**CHLRE_12g503600v5, Disease resistance R13L4/SHOC-2-like LRR domain-containing protein, Chlamydomonas reinhardtii**

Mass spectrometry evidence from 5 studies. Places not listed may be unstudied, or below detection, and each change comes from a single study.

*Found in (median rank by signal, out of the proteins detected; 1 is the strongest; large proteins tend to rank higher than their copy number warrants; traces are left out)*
cultured cells; #3700 of 7100 (3 studies, 3400 to 4600)

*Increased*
high light for 24 h vs normal light — Chlamydomonas reinhardtii cells grown photoautotrophically in TP medium (strains CC-124, CC-125 and CC-4375 IFT46::YFP) — 1.6x (n=12)

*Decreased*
fmg1a-fmg1b double mutant vs wild type — isolated cilia of Chlamydomonas reinhardtii strain CC-124 (M32) — 2x (n=5)